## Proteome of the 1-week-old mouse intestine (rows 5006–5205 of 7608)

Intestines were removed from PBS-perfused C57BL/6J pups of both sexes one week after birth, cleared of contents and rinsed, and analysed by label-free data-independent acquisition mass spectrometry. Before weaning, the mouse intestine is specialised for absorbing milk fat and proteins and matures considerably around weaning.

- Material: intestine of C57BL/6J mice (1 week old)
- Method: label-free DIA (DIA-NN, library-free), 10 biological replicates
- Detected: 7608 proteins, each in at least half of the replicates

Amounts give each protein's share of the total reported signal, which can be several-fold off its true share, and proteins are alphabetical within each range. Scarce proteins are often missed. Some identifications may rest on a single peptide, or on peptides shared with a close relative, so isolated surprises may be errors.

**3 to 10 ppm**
Abcb7 (Iron-sulfur clusters transporter ABCB7, mitochondrial); Abraxas2 (BRISC complex subunit Abraxas 2); Acot11 (Acyl-coenzyme A thioesterase 11); Adgrf5 (Adhesion G protein-coupled receptor F5); Afg1l (AFG1-like ATPase); Alg2 (Alpha-1,3/1,6-mannosyltransferase ALG2); Alkbh6 (Probable RNA/DNA demethylase ALKBH6); Ampd3 (AMP deaminase 3); Ankhd1 (Ankyrin repeat and KH domain-containing 1); Ankrd10 (Ankyrin repeat domain-containing protein 10); Ankrd6 (Ankyrin repeat domain-containing protein 6).
Aqp11 (Aquaporin-11); Arhgap12 (Rho GTPase-activating protein 12); Ascc3 (Activating signal cointegrator 1 complex subunit 3); Bach1 (Transcription regulator protein BACH1); Bag5 (BAG family molecular chaperone regulator 5); Bckdha (2-oxoisovalerate dehydrogenase subunit alpha, mitochondrial); Bop1 (Ribosome biogenesis protein BOP1); Brd8 (Bromodomain-containing protein 8); Btd (Biotinidase); Casc3 (Protein CASC3); Casp9 (Caspase-9).
Cd1d1 (Antigen-presenting glycoprotein CD1d1); Cdr2l (Cerebellar degeneration-related protein 2-like); Cebpa (CCAAT/enhancer-binding protein alpha); Cenpc (Centromere protein C); Chn1 (N-chimaerin); Chordc1 (Cysteine and histidine-rich domain-containing protein 1); Clcn4 (H(+)/Cl(-) exchange transporter 4); Cnot9 (CCR4-NOT transcription complex subunit 9); Csad (Cysteine sulfinic acid decarboxylase); Ctcf (Transcriptional repressor CTCF); Cuedc1 (CUE domain-containing protein 1).
Cwc22 (Pre-mRNA-splicing factor CWC22 homolog); Cybc1 (Cytochrome b-245 chaperone 1); Daglb (Diacylglycerol lipase-beta); Dapp1 (Dual adapter for phosphotyrosine and 3-phosphotyrosine and 3-phosphoinositide); Dcc (Netrin receptor DCC); Dctn4 (Dynactin subunit 4); Dis3 (Exosome complex exonuclease RRP44); Dlk1 (Protein delta homolog 1); Dnah9 (Dynein, axonemal, heavy chain 9); Dnajb2 (DnaJ homolog subfamily B member 2); Dvl2 (Segment polarity protein dishevelled homolog DVL-2).
Ecsit (Evolutionarily conserved signaling intermediate in Toll pathway, mitochondrial); Efnb2 (Ephrin-B2); Elac2 (Zinc phosphodiesterase ELAC protein 2); Elp1 (Elongator complex protein 1); Emc4 (ER membrane protein complex subunit 4); Entpd7 (Ectonucleoside triphosphate diphosphohydrolase 7); Erg (Transcriptional regulator ERG); F10 (Coagulation factor X); Fam171a2 (Protein FAM171A2); Fcsk (L-fucose kinase); Fhod1 (FH1/FH2 domain-containing protein 1).
Flad1 (FAD synthase); Flot2 (Flotillin-2); Foxo1 (Forkhead box protein O1); Fundc2 (FUN14 domain-containing protein 2); Fyb1 (FYN-binding protein 1); Galnt6 (Polypeptide N-acetylgalactosaminyltransferase 6); Gbp7 (Guanylate-binding protein 7); Gch1 (GTP cyclohydrolase 1); Gclc (Glutamate--cysteine ligase catalytic subunit); Gins2 (DNA replication complex GINS protein PSF2); Gnl3 (Guanine nucleotide-binding protein-like 3).
Golt1a (Vesicle transport protein GOT1A); Gtf3c5 (General transcription factor 3C polypeptide 5); H2-Q2 (Histocompatibility 2, Q region locus 2); Heatr5b (HEAT repeat-containing protein 5B); Hic1 (Hypermethylated in cancer 1 protein); Hmg20b (SWI/SNF-related matrix-associated actin-dependent regulator of chromatin subfamily E member 1-related); Ighv10-3 (Immunoglobulin heavy variable V10-3); Ighv6-3 (Immunoglobulin heavy variable 6-3); Igkv5-48 (Immunoglobulin kappa variable 5-48); Igkv9-120 (Immunoglobulin kappa chain variable 9-120); Igsf9 (Protein turtle homolog A).
Inpp5d (Phosphatidylinositol 3,4,5-trisphosphate 5-phosphatase 1); Ints1 (Integrator complex subunit 1); Itga9 (Integrin alpha-9); Las1l (Ribosomal biogenesis protein LAS1L); Lats1 (Serine/threonine-protein kinase LATS1); Leng1 (Leukocyte receptor cluster member 1 homolog); Lpl (Lipoprotein lipase); Lpo (Lactoperoxidase); Lrch1 (Leucine-rich repeat and calponin homology domain-containing protein 1); Lrrc45 (Leucine-rich repeat-containing protein 45); Lsamp (Limbic system-associated membrane protein).
Mab21l4 (Protein mab-21-like 4); Map1s (Microtubule-associated protein 1S); Map3k20 (Mitogen-activated protein kinase kinase kinase 20); Med28 (Mediator of RNA polymerase II transcription subunit 28); Mkrn1 (E3 ubiquitin-protein ligase makorin-1); Mms19 (MMS19 nucleotide excision repair protein homolog); Mrc1 (Macrophage mannose receptor 1); Mre11 (Double-strand break repair protein MRE11); Mrpl10 (Large ribosomal subunit protein uL10m); Mrpl44 (Large ribosomal subunit protein mL44); Mrpl57 (Large ribosomal subunit protein mL63).
Mrps24 (Small ribosomal subunit protein uS3m); Mrps30 (Large ribosomal subunit protein mL65); Mtcl3 (Microtubule cross-linking factor 3); Mtm1 (Myotubularin); Mtmr2 (Phosphatidylinositol-3,5-bisphosphate 3-phosphatase MTMR2); Myorg (Myogenesis-regulating glycosidase); Naip2 (Baculoviral IAP repeat-containing protein 1b); Ncapg (Non-SMC condensin I complex, subunit G); Ncf4 (Neutrophil cytosol factor 4); Ncs1 (Neuronal calcium sensor 1); Nkapd1 (NKAP domain-containing 1).
Nol7 (U3 small nucleolar RNA-associated protein NOL7); Nova2 (RNA-binding protein Nova-2); Nrbp1 (Nuclear receptor-binding protein); Nxt1 (NTF2-related export protein 1); Orm1 (Alpha-1-acid glycoprotein 1); Ovca2 (Esterase OVCA2); P06344 (H-2 class II histocompatibility antigen, A-U beta chain); P20040 (H-2 class II histocompatibility antigen, E-Q beta chain); Pacc1 (Proton-activated chloride channel); Padi3 (Protein-arginine deiminase type-3); Palmd (Palmdelphin).
Pank1 (Pantothenate kinase 1); Parp4 (Protein mono-ADP-ribosyltransferase PARP4); Pbk (Lymphokine-activated killer T-cell-originated protein kinase); Pbx3 (Pre-B-cell leukemia transcription factor 3); Pcf11 (Pre-mRNA cleavage complex 2 protein Pcf11); Pdk4 ([Pyruvate dehydrogenase (acetyl-transferring)] kinase isozyme 4, mitochondrial); Pgam5 (Serine/threonine-protein phosphatase PGAM5, mitochondrial); Pgghg (Protein-glucosylgalactosylhydroxylysine glucosidase); Pglyrp1 (Peptidoglycan recognition protein 1); Phf12 (PHD finger protein 12); Pinx1 (PIN2/TERF1-interacting telomerase inhibitor 1).
Pip4k2a (Phosphatidylinositol 5-phosphate 4-kinase type-2 alpha); Pip5k1c (Phosphatidylinositol 4-phosphate 5-kinase type-1 gamma); Pkp1 (Plakophilin-1); Plcb1 (1-phosphatidylinositol 4,5-bisphosphate phosphodiesterase beta-1); Plcl2 (Inactive phospholipase C-like protein 2); Plpp1 (Phospholipid phosphatase 1); Pmvk (Phosphomevalonate kinase); Pnp2 (Purine nucleoside phosphorylase); Pole4 (DNA polymerase epsilon subunit 4); Ppip5k2 (Inositol hexakisphosphate and diphosphoinositol-pentakisphosphate kinase 2); Ppp1r14b (Protein phosphatase 1 regulatory subunit 14B).
Prkaa2 (5'-AMP-activated protein kinase catalytic subunit alpha-2); Prpsap2 (Phosphoribosyl pyrophosphate synthase-associated protein 2); Ptn (Pleiotrophin); Ptpn12 (Tyrosine-protein phosphatase non-receptor type 12); Ptprn2 (Receptor-type tyrosine-protein phosphatase N2); Ptrh2 (Peptidyl-tRNA hydrolase 2, mitochondrial); Rab3il1 (Guanine nucleotide exchange factor for Rab-3A); Rab4a (Ras-related protein Rab-4A); Ralgapb (Ral GTPase-activating protein subunit beta); Rassf6 (Ras association domain-containing protein 6); Rbbp5 (Retinoblastoma-binding protein 5).
Rdh11 (Retinol dehydrogenase 11); Rp2 (Protein XRP2); S100a14 (Protein S100-A14); Sdr39u1 (Epimerase family protein SDR39U1); Seh1l (Nucleoporin SEH1); Septin10 (Septin-10); Skap2 (Src kinase-associated phosphoprotein 2); Slc16a10 (Monocarboxylate transporter 10); Snx13 (Sorting nexin-13); Sod3 (Extracellular superoxide dismutase [Cu-Zn]); Spats2 (Spermatogenesis-associated serine-rich protein 2).
Speg (Striated muscle-specific serine/threonine-protein kinase); Sptlc1 (Serine palmitoyltransferase 1); Srpk2 (SRSF protein kinase 2); Steap3 (Metalloreductase STEAP3); Stk10 (Serine/threonine-protein kinase 10); Taf10 (Transcription initiation factor TFIID subunit 10); Tars3 (Threonine--tRNA ligase 2, cytoplasmic); Tbc1d9b (TBC1 domain family member 9B); Tbx3 (T-box transcription factor TBX3); Tle1 (Transducin-like enhancer protein 1); Tmed3 (Transmembrane emp24 domain-containing protein 3).
Tmem11 (Transmembrane protein 11, mitochondrial); Tmem115 (Transmembrane protein 115); Tmem126a (Transmembrane protein 126A); Top2a (DNA topoisomerase 2-alpha); Trappc1 (Trafficking protein particle complex subunit 1); Trmt1 (tRNA (guanine(26)-N(2))-dimethyltransferase); Trmt2a (tRNA (uracil-5-)-methyltransferase homolog A); Tspan18 (Tetraspanin-18); Tut7 (Terminal uridylyltransferase 7); Uba5 (Ubiquitin-like modifier-activating enzyme 5); Ubxn6 (UBX domain-containing protein 6).
Uhrf2 (E3 ubiquitin-protein ligase UHRF2); Vamp4 (Vesicle-associated membrane protein 4); Vezf1 (Vascular endothelial zinc finger 1); Vhl (von Hippel-Lindau disease tumor suppressor); Vps11 (Vacuolar protein sorting-associated protein 11 homolog); Vps51 (Vacuolar protein sorting-associated protein 51 homolog); Wdr5 (WD repeat-containing protein 5); Wdr82 (WD repeat-containing protein 82); Wnk2 (Serine/threonine-protein kinase WNK2); Xylb (Xylulose kinase); Zbtb7b (Zinc finger and BTB domain-containing protein 7B).
Zfpm1 (Zinc finger protein ZFPM1); Znf830 (Zinc finger protein 830).